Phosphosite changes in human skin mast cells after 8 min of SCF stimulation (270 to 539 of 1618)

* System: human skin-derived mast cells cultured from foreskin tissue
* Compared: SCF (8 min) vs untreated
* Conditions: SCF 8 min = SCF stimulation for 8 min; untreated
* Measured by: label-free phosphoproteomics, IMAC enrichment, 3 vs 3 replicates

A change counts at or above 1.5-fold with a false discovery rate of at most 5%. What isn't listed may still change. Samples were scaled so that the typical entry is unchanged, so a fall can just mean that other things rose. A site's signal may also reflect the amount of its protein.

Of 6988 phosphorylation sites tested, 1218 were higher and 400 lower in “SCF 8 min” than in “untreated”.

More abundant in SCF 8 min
gene	residue	accession	protein	fold_change
PI4K2A	S9	Q9BTU6	Phosphatidylinositol 4-kinase type 2-alpha	8.6x
PDCD4	S457	Q53EL6	Programmed cell death protein 4	8.6x
SART1	S448	O43290	U4/U6.U5 tri-snRNP-associated protein 1	8.5x
KIT	Y568	P10721	Mast/stem cell growth factor receptor Kit	8.3x
NUP214	T437	P35658	Nuclear pore complex protein Nup214	8.2x
SPECC1L	T69	Q69YQ0	Sperm antigen with calponin homology and coiled-coil domains 1 like	8.2x
LBH	S63	Q53QV2	Protein LBH	8.2x
NCBP1	S22	Q09161	Nuclear cap-binding protein subunit 1	8.2x
RPRD2	S1099	Q5VT52	Regulation of nuclear pre-mRNA domain-containing protein 2	8.1x
ARHGEF2	S956	Q92974	Rho guanine nucleotide exchange factor 2	8x
NUP98	T670	P52948	Nuclear pore complex protein Nup98-Nup96	7.9x
VAPA	S3	Q9P0L0	Vesicle-associated membrane protein-associated protein A	7.9x
RAB44	S399	Q7Z6P3	Ras-related protein Rab-44	7.8x
BCLAF3	S192	A2AJT9	BCLAF1 and THRAP3 family member 3	7.8x
NUP107	S11	P57740	Nuclear pore complex protein Nup107	7.8x
CBLL1	S201	Q75N03	E3 ubiquitin-protein ligase Hakai	7.8x
GBE1	T6	Q04446	1,4-alpha-glucan-branching enzyme	7.7x
CAVIN2	S25	O95810	Caveolae-associated protein 2	7.7x
PBRM1	S39	Q86U86	Protein polybromo-1	7.7x
mkl1	S191	W0Z7M9	MKL/myocardin-like protein 1	7.7x
RPS6KA1	S380	Q15418	Ribosomal protein S6 kinase alpha-1	7.6x
PRRC2A	S761	P48634	Protein PRRC2A	7.5x
SLC9A1	S796	P19634	Sodium/hydrogen exchanger 1	7.4x
PDS5B	S1257	Q9NTI5	Sister chromatid cohesion protein PDS5 homolog B	7.4x
PALM2AKAP2	S979	Q9Y2D5	PALM2-AKAP2 fusion protein	7.4x
TNIP1	S77	Q15025	TNFAIP3-interacting protein 1	7.3x
SMIM1	S27	B2RUZ4	Small integral membrane protein 1	7.3x
PPP1R18	S432	Q6NYC8	Phostensin	7.2x
SYTL2	S301	Q9HCH5	Synaptotagmin-like protein 2	7.2x
UBA1	S13	P22314	Ubiquitin-like modifier-activating enzyme 1	7.2x
GBF1	S1785	Q92538	Golgi-specific brefeldin A-resistance guanine nucleotide exchange factor 1	7.1x
AHNAK	S511	Q09666	Neuroblast differentiation-associated protein AHNAK	7.1x
CIC	S1648	Q96RK0	Protein capicua homolog	7x
MAVS	S165	Q7Z434	Mitochondrial antiviral-signaling protein	6.9x
ADD1	S12	P35611	Alpha-adducin	6.9x
KHDRBS1	S20	Q07666	KH domain-containing, RNA-binding, signal transduction-associated protein 1	6.8x
TNS1	S1024	Q9HBL0	Tensin-1	6.8x
ZC3HC1	S321	Q86WB0	Nuclear-interacting partner of ALK	6.8x
SLMAP	S148	Q14BN4	Sarcolemmal membrane-associated protein	6.8x
MEPCE	S152	Q7L2J0	7SK snRNA methylphosphate capping enzyme	6.7x
PRAG1	S745	Q86YV5	Inactive tyrosine-protein kinase PRAG1	6.6x
ZZEF1	S1518	O43149	Zinc finger ZZ-type and EF-hand domain-containing protein 1	6.5x
GAB2	S631	Q9UQC2	GRB2-associated-binding protein 2	6.5x
BOD1L1	S2973	Q8NFC6	Biorientation of chromosomes in cell division protein 1-like 1	6.5x
EPB41L1	T475	Q9H4G0	Band 4.1-like protein 1	6.5x
ZNF22	S49	P17026	Zinc finger protein 22	6.4x
ARHGEF2	S960	Q92974	Rho guanine nucleotide exchange factor 2	6.4x
PPFIBP2	S329	Q8ND30	Liprin-beta-2	6.3x
SETX	S1366	Q7Z333	Probable helicase senataxin	6.3x
ARHGAP6	S939	O43182	Rho GTPase-activating protein 6	6.3x
SLC30A6	S382	Q6NXT4	Zinc transporter 6	6.3x
CIC	S645	Q96RK0	Protein capicua homolog	6.2x
APBB1IP	S526	Q7Z5R6	Amyloid beta A4 precursor protein-binding family B member 1-interacting protein	6.2x
EPN1	S454	Q9Y6I3	Epsin-1	6.2x
TP53BP1	S366	Q12888	TP53-binding protein 1	6.2x
NR3C1	S134	P04150	Glucocorticoid receptor	6.1x
CIC	S1514	Q96RK0	Protein capicua homolog	6.1x
ZFR	S1054	Q96KR1	Zinc finger RNA-binding protein	6.1x
PALLD	S766	Q8WX93	Palladin	6x
TOP2B	S1550	Q02880	DNA topoisomerase 2-beta	6x
PBXIP1	S43	Q96AQ6	Pre-B-cell leukemia transcription factor-interacting protein 1	6x
NHSL3	S971	Q9P206	NHS-like protein 3	6x
SRPK2	S497	P78362	SRSF protein kinase 2	6x
NHERF1	S280	O14745	Na(+)/H(+) exchange regulatory cofactor NHE-RF1	6x
EPB41L1	S544	Q9H4G0	Band 4.1-like protein 1	6x
PHKA2	S1044	P46019	Phosphorylase b kinase regulatory subunit alpha, liver isoform	5.9x
PATL1	S184	Q86TB9	Protein PAT1 homolog 1	5.9x
HDAC1	S406	Q13547	Histone deacetylase 1	5.9x
AHNAK	S5448	Q09666	Neuroblast differentiation-associated protein AHNAK	5.9x
ZC3HC1	S370	Q86WB0	Nuclear-interacting partner of ALK	5.8x
MADD	S818	Q8WXG6	MAP kinase-activating death domain protein	5.8x
CCDC88B	S1475	A6NC98	Coiled-coil domain-containing protein 88B	5.8x
KANK2	S540	Q63ZY3	KN motif and ankyrin repeat domain-containing protein 2	5.8x
LAX1	S115	Q8IWV1	Lymphocyte transmembrane adapter 1	5.8x
DDX42	S635	A0A0A0MSJ0	ATP-dependent RNA helicase DDX42	5.8x
MAP1A	S2018	P78559	Microtubule-associated protein 1A	5.7x
RAD23B	S160	P54727	UV excision repair protein RAD23 homolog B	5.7x
NEK1	S868	Q96PY6	Serine/threonine-protein kinase Nek1	5.7x
LAT2	S125	Q9GZY6	Linker for activation of T-cells family member 2	5.7x
ZYX	S344	Q15942	Zyxin	5.7x
SASH3	S38	O75995	SAM and SH3 domain-containing protein 3	5.6x
AHNAK	S3426	Q09666	Neuroblast differentiation-associated protein AHNAK	5.6x
ARFIP1	S79	P53367	Arfaptin-1	5.5x
TBC1D14	S91	Q9P2M4	TBC1 domain family member 14	5.5x
PLCB3	S537	Q01970	1-phosphatidylinositol 4,5-bisphosphate phosphodiesterase beta-3	5.5x
ACBD3	S43	Q9H3P7	Golgi resident protein GCP60	5.5x
PAK1	T212	Q13153	Serine/threonine-protein kinase PAK 1	5.5x
PALM2AKAP2	S383	Q9Y2D5	PALM2-AKAP2 fusion protein	5.4x
ZFYVE16	S946	Q7Z3T8	Zinc finger FYVE domain-containing protein 16	5.4x
REPS1	S143	Q96D71	RalBP1-associated Eps domain-containing protein 1	5.4x

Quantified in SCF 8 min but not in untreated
gene	residue	accession	protein_name	replicates_detected
TAF7	S171	Q15545	Transcription initiation factor TFIID subunit 7	3/3
COBLL1	S821	Q53SF7	Cordon-bleu protein-like 1	3/3
FAM65A	S727	A0A0A0MTL6	Protein FAM65A	3/3
TOM1	T164	O60784	Target of Myb1 membrane trafficking protein	3/3
PHACTR4	S147	Q8IZ21	Phosphatase and actin regulator 4	3/3
NCKAP5L	S577	Q9HCH0	Nck-associated protein 5-like	3/3
TCEB3	S137	A0A024RAC6	Transcription elongation factor B polypeptide 3	3/3
RPS6KA5	S376	O75582	Ribosomal protein S6 kinase alpha-5	3/3
TTC39B	S120	Q5VTQ0	Tetratricopeptide repeat protein 39B	3/3
INPP5D	Y915	Q92835	Phosphatidylinositol 3,4,5-trisphosphate 5-phosphatase 1	3/3
VIM	S51	P08670	Vimentin	3/3
DLC1	S598	Q96QB1	Rho GTPase-activating protein 7	3/3
PHF2/PHF8	S929	O75151	Lysine-specific demethylase PHF2	3/3
LIMA1	S698	Q9UHB6	LIM domain and actin-binding protein 1	3/3
TMF1	S72	P82094	TATA element modulatory factor	3/3
SYMPK	S1173	Q92797	Symplekin	3/3
RAB44	T403	Q7Z6P3	Ras-related protein Rab-44	3/3
CASP2	S157	P42575	Caspase-2	3/3
RPS6KA4	S347	O75676	Ribosomal protein S6 kinase	3/3
GPATCH8	S740	Q9UKJ3	G patch domain-containing protein 8	3/3
GAPVD1	S746	Q14C86	GTPase-activating protein and VPS9 domain-containing protein 1	3/3
SH3BP1	S695	Q9Y3L3	SH3 domain-binding protein 1	3/3
NUP153	S614	P49790	Nuclear pore complex protein Nup153	3/3
OXR1	S307	Q8N573	Oxidation resistance protein 1	3/3
PAK1	S223	Q13153	Serine/threonine-protein kinase PAK 1	3/3
MGA	S1195	Q8IWI9	MAX gene-associated protein	3/3
GRSF1	S335	Q12849	G-rich sequence factor 1	3/3
ELK1	S324	P19419	ETS domain-containing protein Elk-1	3/3
DYNC1LI1	T513	Q9Y6G9	Cytoplasmic dynein 1 light intermediate chain 1	3/3
DNTTIP2	S74	Q5QJE6	Deoxynucleotidyltransferase terminal-interacting protein 2	3/3
MED1	S588	Q15648	Mediator of RNA polymerase II transcription subunit 1	3/3
SP110	S175	Q9HB58	Sp110 nuclear body protein	3/3
MAP4K5	S400	Q9Y4K4	Mitogen-activated protein kinase kinase kinase kinase 5	3/3
TPR	T2137	P12270	Nucleoprotein TPR	3/3
METTL1	S27	Q9UBP6	tRNA (guanine-N(7)-)-methyltransferase	3/3
MAF1	S75	Q9H063	Repressor of RNA polymerase III transcription MAF1 homolog	3/3
ZC3H11B/ZC3H11A	S760	A0A1B0GTU1	Zinc finger CCCH domain-containing protein 11B	3/3
GLYR1	S130	Q49A26	Cytokine-like nuclear factor N-PAC	3/3
C16orf86	S114	Q6ZW13	Uncharacterized protein C16orf86	3/3
ALG3	S11	Q92685	Dol-P-Man:Man(5)GlcNAc(2)-PP-Dol alpha-1,3-mannosyltransferase	3/3
ABCC4	S655	O15439	ATP-binding cassette sub-family C member 4	3/3
NFATC2	S221	Q13469	Nuclear factor of activated T-cells, cytoplasmic 2	3/3
MAP7D1	S70	Q3KQU3	MAP7 domain-containing protein 1	3/3
RIC1	S1017	Q4ADV7	RAB6A-GEF complex partner protein 1	3/3
AGAP1	S605	Q9UPQ3	Arf-GAP with GTPase, ANK repeat and PH domain-containing protein 1	3/3
BRD3	S281	Q15059	Bromodomain-containing protein 3	3/3
ZMYND11	S403	Q15326	Zinc finger MYND domain-containing protein 11	3/3
ARID4B	S666	Q4LE39	AT-rich interactive domain-containing protein 4B	3/3
EP300	S12	Q09472	Histone acetyltransferase p300	3/3
WASF2	S284	Q9Y6W5	Actin-binding protein WASF2	3/3
CCNK	S324	O75909	Cyclin-K	3/3
CIC	S227	Q96RK0	Protein capicua homolog	3/3
ATP13A5	T715	Q4VNC0	Probable cation-transporting ATPase 13A5	3/3
CARMIL1	S1288	Q5VZK9	F-actin-uncapping protein LRRC16A	3/3
ARHGEF12	S190	Q9NZN5	Rho guanine nucleotide exchange factor 12	3/3
EIF4EBP2	S65	Q13542	Eukaryotic translation initiation factor 4E-binding protein 2	3/3
UTP14A	S437	Q9BVJ6	U3 small nucleolar RNA-associated protein 14 homolog A	3/3
KDM2B	S445	Q8NHM5	Lysine-specific demethylase 2B	3/3
STAT3	Y705	P40763	Signal transducer and activator of transcription 3	3/3
CBLL1	S290	Q75N03	E3 ubiquitin-protein ligase Hakai	3/3
NFATC2	S53	Q13469	Nuclear factor of activated T-cells, cytoplasmic 2	3/3
CDK5RAP2	S1887	Q96SN8	CDK5 regulatory subunit-associated protein 2	3/3
AKAP13	T2391	Q12802	A-kinase anchor protein 13	3/3
TNS1	S558	Q9HBL0	Tensin-1	3/3
MARK2	S400	Q7KZI7	Serine/threonine-protein kinase MARK2	3/3
ZC3HC1	S407	Q86WB0	Nuclear-interacting partner of ALK	3/3
CIC	S1855	Q96RK0	Protein capicua homolog	3/3
CIC	S555	Q96RK0	Protein capicua homolog	3/3
NDRG1	S330	Q92597	Protein NDRG1	3/3
MTDH	S494	Q86UE4	Protein LYRIC	3/3
SMN2	S28	B4DP61	Survival motor neuron protein	3/3
NAV1	S1000	Q8NEY1	Neuron navigator 1	3/3
WDR89	Y276 and/or Y282	Q96FK6	WD repeat-containing protein 89	3/3
LYST	S2217	Q99698	Lysosomal-trafficking regulator	3/3
COBLL1	S344	Q53SF7	Cordon-bleu protein-like 1	3/3
RPS6KA3	S375	P51812	Ribosomal protein S6 kinase alpha-3	3/3
CRTC1	S424	Q6UUV9	CREB-regulated transcription coactivator 1	3/3
BSDC1	S235	Q9NW68	BSD domain-containing protein 1	3/3
TNS1	S1040	Q9HBL0	Tensin-1	3/3
BIN2	S361	A0A0A0MT10	Bridging integrator 2	3/3
ITPKB	S43	P27987	Inositol-trisphosphate 3-kinase B	3/3
GTF2I	T703	P78347	General transcription factor II-I	3/3
TERF2IP	S43	Q9NYB0	Telomeric repeat-binding factor 2-interacting protein 1	3/3
mkl1	S546	W0Z7M9	MKL/myocardin-like protein 1	3/3
UBASH3B	S377	Q8TF42	Ubiquitin-associated and SH3 domain-containing protein B	3/3
ADAT1	S227	Q9BUB4	tRNA-specific adenosine deaminase 1	3/3
NUP50	S221	Q9UKX7	Nuclear pore complex protein Nup50	3/3
BOD1L1	S635	Q8NFC6	Biorientation of chromosomes in cell division protein 1-like 1	3/3
AKAP13	S1895	Q12802	A-kinase anchor protein 13	3/3
IFITM2	S9	Q01629	Interferon-induced transmembrane protein 2	3/3

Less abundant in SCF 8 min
gene	site	accession	protein_name	fold_change
HIGD1A	S8	Q9Y241	HIG1 domain family member 1A, mitochondrial	3x
THRAP3	S672	Q9Y2W1	Thyroid hormone receptor-associated protein 3	3x
RAB44	S745	Q7Z6P3	Ras-related protein Rab-44	3x
EIF4G3	S495	O43432	Eukaryotic translation initiation factor 4 gamma 3	3x
EPB41L1	S461	Q9H4G0	Band 4.1-like protein 1	3x
SPAST	T303	Q9UBP0	Spastin	3x
CHD9	S2075	Q3L8U1	Chromodomain-helicase-DNA-binding protein 9	2.9x
SH3KBP1	S410	Q96B97	SH3 domain-containing kinase-binding protein 1	2.9x
SH2D3C	S22	Q8N5H7	SH2 domain-containing protein 3C	2.9x
GIGYF2	S23	Q6Y7W6	PERQ amino acid-rich with GYF domain-containing protein 2	2.9x
PHACTR2	S237	O75167	Phosphatase and actin regulator	2.9x
CEBPE	S204 and/or Y207	Q15744	CCAAT/enhancer-binding protein epsilon	2.9x
PTGER4	S245	P35408	Prostaglandin E2 receptor EP4 subtype	2.9x
SEMA4D	S788	Q92854	Semaphorin-4D	2.9x
DDX24	S295	Q9GZR7	ATP-dependent RNA helicase DDX24	2.9x
PAXBP1	S262	Q9Y5B6	PAX3- and PAX7-binding protein 1	2.9x
RANBP1	S188	P43487	Ran-specific GTPase-activating protein	2.8x
APPL1	S401	Q9UKG1	DCC-interacting protein 13-alpha	2.8x
ARHGAP45	S23	Q92619	Rho GTPase-activating protein 45	2.8x
SRCAP	S2757	A0A0A0MS59	Helicase SRCAP	2.8x
SRRM2	S1975	Q9UQ35	Serine/arginine repetitive matrix protein 2	2.8x
SPTBN1	S2341	Q01082	Spectrin beta chain, non-erythrocytic 1	2.8x
MME	S713	P08473	Neprilysin	2.8x
MARK2	S456	Q7KZI7	Serine/threonine-protein kinase MARK2	2.8x
FCHO2	S394	Q0JRZ9	F-BAR domain only protein 2	2.8x
ARHGEF40	S986	Q8TER5	Rho guanine nucleotide exchange factor 40	2.8x
RNF214	S511	Q8ND24	RING finger protein 214	2.7x
RALGAPB	T379	Q86X10	Ral GTPase-activating protein subunit beta	2.7x
GLYR1	S158	Q49A26	Cytokine-like nuclear factor N-PAC	2.7x
KIF13B	S1410	Q9NQT8	Kinesin-like protein KIF13B	2.7x
FYB1	S573	O15117	FYN-binding protein 1	2.7x
KIF13B	S1644	Q9NQT8	Kinesin-like protein KIF13B	2.7x
EIF4G2	S395	P78344	Eukaryotic translation initiation factor 4 gamma 2	2.7x
LYST	S2676	Q99698	Lysosomal-trafficking regulator	2.7x
HECTD1	S1571	Q9ULT8	E3 ubiquitin-protein ligase HECTD1	2.7x
PIK3C2B	S13	O00750	Phosphatidylinositol 4-phosphate 3-kinase C2 domain-containing subunit beta	2.7x
SH3KBP1	S587	Q96B97	SH3 domain-containing kinase-binding protein 1	2.6x
CLSPN	T550	Q9HAW4	Claspin	2.6x
LAT2	S135	Q9GZY6	Linker for activation of T-cells family member 2	2.6x
VIM	S55	P08670	Vimentin	2.6x
RAB11FIP1	S529	Q6WKZ4	Rab11 family-interacting protein 1	2.6x
ABI2	S368	Q9NYB9	Abl interactor 2	2.6x
CD44	T726	P16070	CD44 antigen	2.6x
LCP2	S207	Q13094	Lymphocyte cytosolic protein 2	2.6x
SENP6	S352	Q9GZR1	Sentrin-specific protease 6	2.6x
SRSF1	S199	Q07955	Serine/arginine-rich splicing factor 1	2.6x
RASAL3	S859	Q86YV0	RAS protein activator like-3	2.6x
TBC1D10B	S678	Q4KMP7	TBC1 domain family member 10B	2.6x
STK10	S438	O94804	Serine/threonine-protein kinase 10	2.5x
EIF4G2	T508	P78344	Eukaryotic translation initiation factor 4 gamma 2	2.5x
TANC1	S1503	Q9C0D5	Protein TANC1	2.5x
SLC35B2	S427	Q8TB61	Adenosine 3'-phospho 5'-phosphosulfate transporter 1	2.5x
PRP4K	S437	Q13523	Serine/threonine-protein kinase PRP4 homolog	2.5x
ADAM17	S791	P78536	Disintegrin and metalloproteinase domain-containing protein 17	2.5x
LARP1	T526	Q6PKG0	La-related protein 1	2.5x
CTTNBP2	S280	Q8WZ74	Cortactin-binding protein 2	2.5x
SRGAP2	S427	O75044	SLIT-ROBO Rho GTPase-activating protein 2	2.5x
SRSF1	S201	Q07955	Serine/arginine-rich splicing factor 1	2.5x
FAM120A	S1023	Q9NZB2	Constitutive coactivator of PPAR-gamma-like protein 1	2.5x
SRRM2	S1923	Q9UQ35	Serine/arginine repetitive matrix protein 2	2.5x
RASSF2	S145	P50749	Ras association domain-containing protein 2	2.5x
IFI16	S166 and/or S168	Q16666	Interferon gamma inducible protein 16	2.5x
C10orf128	S61	Q5T290	Transmembrane protein 273	2.5x
MYO9B	S1356	Q13459	Unconventional myosin-IXb	2.5x
LIMK1	S310	P53667	LIM domain kinase 1	2.5x
DSTN	S3	P60981	Destrin	2.5x
ESYT2	S739	A0FGR8	Extended synaptotagmin-2	2.5x
CDK11B	S234	P21127	Cyclin-dependent kinase 11B	2.5x
AGAP1	S521	Q9UPQ3	Arf-GAP with GTPase, ANK repeat and PH domain-containing protein 1	2.4x
CCDC88B	T1471	A6NC98	Coiled-coil domain-containing protein 88B	2.4x
ARHGEF12	T736	Q9NZN5	Rho guanine nucleotide exchange factor 12	2.4x
EXOC7	S250	Q9UPT5	Exocyst complex component 7	2.4x
ZNF316	S112	A6NFI3	Zinc finger protein 316	2.4x
DOCK7	S900	Q96N67	Dedicator of cytokinesis protein 7	2.4x
MINK1	S763	Q8N4C8	Misshapen-like kinase 1	2.4x
SIPA1L3	S1364	O60292	Signal-induced proliferation-associated 1-like protein 3	2.4x
CRTC3	S4	Q6UUV7	CREB-regulated transcription coactivator 3	2.4x
ZYX	S259	Q15942	Zyxin	2.4x
AHNAK	S216	Q09666	Neuroblast differentiation-associated protein AHNAK	2.4x
NAB2	S171	Q15742	NGFI-A-binding protein 2	2.4x
ZDHHC5	S296 and/or S299	Q9C0B5	Palmitoyltransferase ZDHHC5	2.4x
CHD9	S2079	Q3L8U1	Chromodomain-helicase-DNA-binding protein 9	2.4x
POM121C/POM121	S358	A8CG34	Nuclear envelope pore membrane protein POM 121C	2.4x
ATXN1L	T330	P0C7T5	Ataxin-1-like	2.4x
CCDC185	T422 and/or Y430	Q8N715	Coiled-coil domain-containing protein 185	2.4x
COBLL1	S256	Q53SF7	Cordon-bleu protein-like 1	2.4x
MPRIP	S993	Q6WCQ1	Myosin phosphatase Rho-interacting protein	2.4x
SRRM1	S414	Q8IYB3	Serine/arginine repetitive matrix protein 1	2.3x
SRSF6	S314	Q13247	Serine/arginine-rich splicing factor 6	2.3x
BIN2	S430	A0A0A0MT10	Bridging integrator 2	2.3x